## Gallus gallus DCAF13 – DDB1- and CUL4-associated factor 13 [Q5ZLK1]

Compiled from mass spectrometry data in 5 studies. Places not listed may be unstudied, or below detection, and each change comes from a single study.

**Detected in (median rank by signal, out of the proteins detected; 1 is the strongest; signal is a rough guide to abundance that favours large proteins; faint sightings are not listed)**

• chondrogenic micromass culture  no. 2000 of 5900 (1 study)
• DT40 cells  no. 2300 of 5100 (2 studies, 1500 to 3100)
• bursa of Fabricius (Gallus gallus with Reticuloendotheliosis virus)  no. 2700 of 5600 (1 study)
• midbrain  no. 3000 of 5800 (1 study)

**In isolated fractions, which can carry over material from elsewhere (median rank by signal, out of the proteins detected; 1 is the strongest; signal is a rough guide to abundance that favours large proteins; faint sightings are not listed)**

• DT40 cells, chromatin  no. 1000 of 4200 (1 study)

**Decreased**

• day 15 vs day 1 of chondrogenic culture, in chondrogenic micromass cultures from chicken embryonic limb bud chondroprogenitor cells: 1.7× (n=3)
• day 6 vs day 1 of chondrogenic culture, in chondrogenic micromass cultures from chicken embryonic limb bud chondroprogenitor cells: 2.3× (n=3)